Title: Mus musculus Mfge8 – Lactadherin [P21956] (entries 1 to 238 of 477)

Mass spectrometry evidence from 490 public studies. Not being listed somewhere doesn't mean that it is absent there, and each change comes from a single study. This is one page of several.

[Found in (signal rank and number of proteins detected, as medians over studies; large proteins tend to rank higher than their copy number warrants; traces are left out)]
  superior mesenteric artery; rank 12 of 2400 (1 study)
  tear fluid; rank 40 of 1300 (2 studies, 23 to 56)
  lung fibroblasts; rank 97 of 7100 (1 study)
  aorta; rank 64 of 2800 (6 studies, 34 to 240)
  nucleus pulposus; rank 120 of 4300 (1 study)
  aortic root; rank 100 of 2400 (1 study)
  pulmonary artery smooth muscle cells; rank 110 of 2200 (1 study)
  small mesenteric artery; rank 77 of 1100 (1 study)
  kidney glomerulus; rank 230 of 8800 (1 study)
  IMG microglial cells; rank 240 of 7700 (2 studies, 170 to 300)
  lymph node fibroblastic reticular cells; rank 140 of 2800 (1 study)
  thoracic aorta; rank 180 of 4400 (2 studies, 37 to 330)
  carotid artery; rank 49 of 300 (1 study)
  tendon; rank 170 of 2300 (3 studies, 55 to 250)
  oocytes; rank 220 of 3600 (3 studies, 180 to 280)
  aortic arch; rank 150 of 1700 (3 studies, 31 to 180)
  middle cerebral artery; rank 120 of 1100 (1 study)
  ear dermis; rank 170 of 2000 (1 study)
  hippocampal neurons; rank 370 of 7300 (2 studies, 250 to 500)
  glomeruli; rank 490 of 9700 (1 study)
  MutuDC cells; rank 420 of 6400 (1 study)
  synovial fluid; rank 240 of 2000 (1 study)
  spinal cord stem cell cultures; rank 410 of 4900 (1 study)
  3T3-L1 adipocytes; rank 340 of 3000 (1 study)
  late 2-cell embryo; rank 510 of 5200 (2 studies, 480 to 540)
  bone marrow-derived dendritic cells (Mus musculus with Murine coronavirus); rank 370 of 2600 (1 study)
  podocytes; rank 540 of 5500 (2 studies, 82 to 1000)
  cultured hippocampal neurons; rank 490 of 4400 (1 study)
  MII oocytes; rank 540 of 5200 (3 studies, 500 to 1300)
  late 1-cell embryo; rank 570 of 5200 (2 studies, 570 to 580)
  ML-1 cells; rank 700 of 7000 (1 study)
  reprogrammed hepatocytes; rank 520 of 3800 (1 study)
  urine; rank 210 of 610 (4 studies, 200 to 300)
  bone marrow-derived macrophages (Mus musculus with Mycobacterium avium); rank 400 of 2100 (1 study)
  cortical cultures (Mus musculus with Human alphaherpesvirus 1); rank 560 of 4100 (1 study)
  C2C12 cells; rank 690 of 6100 (2 studies, 660 to 720)
  subcutaneous adipose tissue; rank 720 of 6200 (2 studies, 420 to 1000)
  cortical neurons; rank 660 of 5200 (8 studies, middle half 280 to 2000)
  cortical cultures; rank 610 of 4200 (1 study)
  Y1 cells; rank 550 of 3400 (1 study)
  back skin dermis; rank 410 of 1900 (1 study)
  neural stem cells; rank 520 of 2700 (2 studies, 200 to 830)
  4-cell embryo; rank 590 of 3600 (2 studies, 450 to 740)
  mesangial cells; rank 580 of 3500 (1 study)
  sperm; rank 670 of 4200 (3 studies, 140 to 1300)
  cerebral microvessels; rank 500 of 2300 (1 study)
  GT1-7 cells; rank 640 of 3700 (1 study)
  cerebrospinal fluid; rank 400 of 1500 (6 studies, 260 to 580)
  blastocyst; rank 690 of 4200 (3 studies, 550 to 1700)
  cortical neurons (Mus musculus with West Nile virus); rank 770 of 4800 (1 study)
  EpH4 cells; rank 490 of 1800 (1 study)
  kidney (Mus musculus with Mouse kidney parvovirus); rank 520 of 2100 (1 study)
  embryonic fibroblasts; rank 860 of 5500 (23 studies, middle half 590 to 1400)
  fibroblasts; rank 1000 of 7900 (1 study)
  tenocytes; rank 980 of 6200 (1 study)
  bronchoalveolar lavage fluid; rank 560 of 1900 (2 studies, 560 to 570)
  forepaw; rank 820 of 3500 (1 study)
  gonadal white adipocytes; rank 1200 of 7600 (1 study)
  BV-2 cells; rank 1100 of 6000 (5 studies, 420 to 2000)
  circle of Willis; rank 940 of 4000 (1 study)
  BMA3.1A7 cells; rank 1100 of 5500 (1 study)
  epididymal white adipose tissue; rank 1100 of 5500 (4 studies, 590 to 3600)
  primary myoblasts; rank 1100 of 5000 (2 studies, 600 to 1600)
  hepatoma cells; rank 1500 of 8600 (1 study)
  AML12 cells; rank 1000 of 4100 (3 studies, 790 to 2200)
  bone marrow-derived dendritic cells; rank 870 of 2900 (2 studies, 410 to 1300)
  C2C12 myotubes; rank 980 of 3600 (3 studies, 580 to 1100)
  iKras PDAC cells; rank 1200 of 5100 (1 study)
  visceral adipose tissue; rank 1300 of 6300 (2 studies, 930 to 1800)
  pancreatic cancer cells; rank 1400 of 7100 (1 study)
  cortico-hippocampal neurons; rank 1100 of 3800 (1 study)
  full-grown oocytes; rank 970 of 3200 (2 studies, 710 to 1200)
  pericytes; rank 1200 of 5000 (1 study)
  Hepa 1-6 cells; rank 1400 of 6100 (2 studies, 1000 to 1800)
  LM3 cells; rank 1400 of 5800 (1 study)
  CLU177 cells; rank 1200 of 4100 (1 study)
  NCU10K cells; rank 1100 of 3600 (1 study)
  gastrocnemius muscle; rank 790 of 1800 (3 studies, 520 to 1300)
  NIH-3T3 cells; rank 1300 of 4900 (7 studies, 500 to 3200)
  primary neurons; rank 1800 of 9200 (1 study)
  flexor digitorum brevis muscle; rank 750 of 1700 (1 study)
  saliva; rank 980 of 2700 (1 study)
  1-cell embryo; rank 940 of 2500 (1 study)
  lung; rank 1400 of 5800 (17 studies, middle half 1100 to 1800)
  splenic red pulp macrophages; rank 1600 of 6400 (1 study)
  macrophages; rank 1500 of 5500 (2 studies, 1400 to 1500)
  MIN6 cells; rank 1500 of 5600 (2 studies, 1300 to 1700)
  CT26 cells; rank 930 of 2100 (1 study)
  glomerular endothelial cells; rank 1300 of 4000 (1 study)
  TtT/GF cells; rank 900 of 2000 (1 study)
  soleus muscle; rank 1400 of 4500 (6 studies, 890 to 2500)
  mammary tumor cells; rank 1100 of 2800 (2 studies, 640 to 1600)
  cardiomyocytes; rank 1600 of 5800 (2 studies, 1400 to 1800)
  lacrimal gland; rank 810 of 1500 (1 study)
  kidney medullary cells; rank 1400 of 4200 (1 study)
  MEF cells; rank 1500 of 5100 (1 study)
  2-cell embryo; rank 1000 of 2200 (1 study)
  forebrain; rank 1900 of 7600 (1 study)
  retina; rank 1500 of 4500 (10 studies, middle half 1000 to 1900)
  renal proximal tubule cells; rank 990 of 2000 (1 study)
  cochlea; rank 880 of 1500 (1 study)
  glomerulus; rank 1500 of 4200 (5 studies, 730 to 3000)
  mIMCD3 cells; rank 1700 of 5400 (1 study)
  cultured microglia; rank 2000 of 7000 (1 study)
  Th2 cells; rank 2000 of 7100 (1 study)
  mast cells; rank 1900 of 6600 (1 study)
  paw skin; rank 2000 of 6900 (2 studies, 1800 to 2300)
  hematopoietic progenitor cells; rank 2000 of 6600 (1 study)
  astrocytes; rank 2000 of 6800 (2 studies, 1100 to 3000)
  extensor digitorum longus muscle; rank 1500 of 3400 (2 studies, 970 to 1900)
  T-cell blasts; rank 1600 of 4100 (1 study)
  oocytes and preimplantation embryos; rank 1300 of 2600 (1 study)
  microglia; rank 2000 of 6100 (8 studies, middle half 1500 to 2400)
  spinal cord neural stem cells; rank 1900 of 5400 (1 study)
  heart; rank 1700 of 4400 (20 studies, middle half 1400 to 2000)
  heart left ventricle; rank 1800 of 5000 (3 studies, 830 to 2400)
  spleen; rank 2100 of 6600 (11 studies, middle half 1800 to 3300)
  muscle-tendon junction; rank 1500 of 3400 (1 study)
  stomach; rank 2300 of 7700 (3 studies, 1200 to 5000)
  left atrium; rank 1900 of 5300 (2 studies, 1200 to 2700)
  Pfa1 cells; rank 1700 of 4100 (1 study)
  tibialis anterior muscle; rank 1200 of 1900 (1 study)
  CGR8 cells; rank 2100 of 6000 (1 study)
  brown adipose tissue; rank 2100 of 6000 (4 studies, 1100 to 3400)
  bone marrow-derived macrophages; rank 2000 of 5100 (9 studies, middle half 710 to 2500)
  cortical thymic epithelial cells; rank 1500 of 2900 (1 study)
  lung tumor-derived cells; rank 1200 of 1800 (1 study)
  J774A.1 cells; rank 2200 of 5900 (1 study)
  pancreatic cancer organoids; rank 2000 of 5100 (1 study)
  liver sinusoidal endothelial cells; rank 2300 of 6500 (1 study)
  skin; rank 2200 of 5400 (2 studies, 960 to 3400)
  small cell lung cancer cells; rank 2200 of 5700 (1 study)
  neural retina; rank 2300 of 6200 (2 studies, 1900 to 2800)
  right atrium; rank 2200 of 5500 (2 studies, 1100 to 3300)
  peritoneal macrophages; rank 2500 of 6800 (1 study)
  intestinal organoids; rank 2200 of 5300 (2 studies, 2000 to 2500)
  RAW264.7 cells (Mus musculus with Streptococcus suis); rank 1700 of 2800 (1 study)
  intestine; rank 2800 of 7800 (2 studies, 710 to 4900)
  brain endothelial cells; rank 2300 of 4900 (4 studies, 2000 to 3200)
  MH22a cells; rank 2600 of 6300 (1 study)
  lung tumor; rank 2300 of 5000 (2 studies, 2300 to 2400)
  kidney; rank 2600 of 6000 (13 studies, middle half 1900 to 3000)
  skin fibroblasts; rank 2400 of 5400 (1 study)
  MPC3 cells; rank 1700 of 2500 (1 study)
  jejunum; rank 2500 of 5400 (3 studies, 2200 to 4500)
  muscle; rank 2000 of 3500 (1 study)
  left ventricle; rank 2400 of 4900 (4 studies, 2100 to 2800)
  gastruloids; rank 2400 of 5000 (1 study)
  LLC cells; rank 2500 of 5500 (1 study)
  calvarial osteoblasts; rank 2400 of 4800 (1 study)
  mixed forebrain culture; rank 2000 of 3300 (1 study)
  Hoxb8-FL cells; rank 1800 of 2600 (1 study)
  embryonic stem cells; rank 2600 of 5000 (19 studies, middle half 1800 to 3000)
  RAW264.7 cells; rank 2600 of 5100 (4 studies, 200 to 3500)
  right ventricle; rank 2600 of 4900 (3 studies, 2400 to 2700)
  bEnd.3 cells; rank 2700 of 5300 (2 studies, 2400 to 3000)
  cardiac outflow tract; rank 3000 of 6200 (1 study)
  ovary; rank 3100 of 6900 (2 studies, 2400 to 3800)
  pancreatic islets; rank 3500 of 8400 (3 studies, 3300 to 5100)
  N9 microglia; rank 3000 of 6300 (1 study)
  testis; rank 3300 of 7200 (5 studies, 2300 to 5200)
  subcutaneous white adipose tissue; rank 3200 of 6900 (2 studies, 3100 to 3300)
  liver; rank 2900 of 5500 (8 studies, middle half 2300 to 4400)
  diaphragm; rank 3100 of 6100 (1 study)
  gastric epithelial cells; rank 2600 of 4400 (1 study)
  spermatogonia; rank 3400 of 7300 (1 study)
  skeletal muscle; rank 2500 of 3800 (7 studies, 1100 to 4200)
  CD8+ T cells; rank 3400 of 7200 (4 studies, 2700 to 4100)
  cortical astrocytes; rank 3300 of 6500 (1 study)
  somites; rank 3500 of 7500 (1 study)
  muscle stem cells; rank 3200 of 5900 (2 studies, 2300 to 4000)
  prefrontal cortex; rank 3300 of 6200 (3 studies, 3100 to 4000)
  quadriceps muscle; rank 3000 of 4700 (2 studies, 2600 to 3300)
  kidney tubules; rank 3400 of 6100 (2 studies, 3200 to 3600)
  anterior presomitic mesoderm; rank 3800 of 7500 (1 study)
  colon; rank 3500 of 6100 (4 studies, 1600 to 4100)
  Ba/F3 cells; rank 3100 of 4900 (1 study)
  cancer-associated fibroblasts; rank 3300 of 5500 (1 study)
  posterior presomitic mesoderm; rank 3900 of 7400 (1 study)
  small intestine; rank 3900 of 6900 (1 study)
  hepatocytes; rank 3900 of 7100 (2 studies, 3300 to 4600)
  adipose tissue; rank 3800 of 6500 (1 study)
  Hoxb8-derived macrophages; rank 3400 of 5100 (2 studies, 2900 to 3800)
  pancreas; rank 4100 of 7400 (2 studies, 3800 to 4400)
  brain; rank 4000 of 6900 (13 studies, middle half 3500 to 4400)
  E0771 cells; rank 3700 of 6000 (1 study)
  thymus; rank 4300 of 7900 (2 studies, 3700 to 4800)
  hippocampus; rank 3800 of 6000 (10 studies, middle half 3400 to 4200)
  NSC-34 cells; rank 3900 of 6300 (1 study)
  cortex; rank 4000 of 6700 (1 study)
  B cells; rank 4000 of 6000 (1 study)
  sciatic nerve; rank 4300 of 7000 (3 studies, 3000 to 5000)
  lung adenocarcinoma cells; rank 3800 of 5500 (1 study)
  spermatocytes; rank 4400 of 7000 (1 study)
  cerebral cortex; rank 4300 of 6800 (3 studies, 4100 to 4600)
  ileum; rank 4200 of 6100 (1 study)
  cerebellum; rank 4400 of 7000 (2 studies, 4300 to 4600)
  dorsal root ganglion; rank 4700 of 7600 (2 studies, 2900 to 6400)
  hypothalamus; rank 4400 of 6600 (2 studies, 4100 to 4600)
  CD4+ T cells; rank 4700 of 7200 (2 studies)
  thalamus; rank 5300 of 8800 (1 study)
  striatum; rank 5400 of 8800 (1 study)
  lymph node T cells; rank 4800 of 7000 (1 study)
  spinal cord macrophages; rank 5800 of 8400 (1 study)

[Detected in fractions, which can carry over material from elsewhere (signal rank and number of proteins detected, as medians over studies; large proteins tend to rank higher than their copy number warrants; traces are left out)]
  67NR cells, extracellular vesicles; rank 1 of 510 (1 study)
  4T1 cells, big extracellular vesicles; rank 2 of 620 (1 study)
  HCA1 hepatocellular carcinoma cells, extracellular vesicles; rank 2 of 560 (1 study)
  brain endothelial cells, extracellular vesicles; rank 10 of 4900 (1 study)
  4T1 cells, small extracellular vesicles; rank 10 of 3300 (2 studies, 9 to 12)
  B16-F1R2 cells, extracellular vesicles; rank 8 of 1500 (1 study)
  cultured cancer cell lines, extracellular vesicles; rank 9 of 1400 (1 study)
  reprogrammed hepatocytes, culture medium; rank 19 of 1700 (1 study)
  B16-F1 cells, extracellular vesicles; rank 18 of 1500 (1 study)
  B16-F10 cells, extracellular vesicles; rank 24 of 1400 (2 studies, 14 to 33)
  Melan-A cells, extracellular vesicles; rank 19 of 830 (1 study)
  4T1 cells, microvesicles; rank 20 of 460 (1 study)
  SCLC cells, extracellular vesicles; rank 45 of 2300 (1 study)
  dermal microvascular endothelial cells, extracellular vesicles; rank 56 of 3300 (1 study)
  tail tendon, soluble fraction; rank 56 of 2600 (1 study)
  prostate organoids, culture medium; rank 23 of 310 (1 study)
  TKE2 cells, extracellular vesicles; rank 49 of 1200 (1 study)
  C2C12 cells, extracellular vesicles; rank 39 of 540 (1 study)
  K7M2 cells, extracellular vesicles; rank 49 of 700 (1 study)
  bronchoalveolar lavage fluid, extracellular vesicles; rank 30 of 220 (1 study)
  spleen, amyloid fibrils; rank 19 of 77 (1 study)
  4T1 cells, extracellular vesicles; rank 73 of 1100 (1 study)
  AML12 cells, extracellular vesicles; rank 34 of 240 (1 study)
  MC3T3-E1 osteoblasts, extracellular vesicles; rank 63 of 650 (1 study)
  8661 pancreatic cancer cells, culture medium; rank 140 of 2600 (1 study)
  tail tendon, high salt/SDS extract; rank 98 of 1100 (1 study)
  lung, extracellular vesicles; rank 160 of 2600 (1 study)
  brain endothelial cells, culture medium; rank 140 of 2000 (1 study)
  GT1-7 cells, light organelle pellet; rank 200 of 3500 (1 study)
  RAW264.7 cells, phagosomes; rank 190 of 2800 (1 study)
  RAW264.7 cells, exosomes; rank 100 of 790 (1 study)
  mouse embryonic fibroblasts, extracellular vesicles; rank 72 of 380 (1 study)
  heart, amyloid fibrils; rank 65 of 310 (1 study)
  RAW264.7 osteoclast-like cells, extracellular vesicles; rank 92 of 610 (1 study)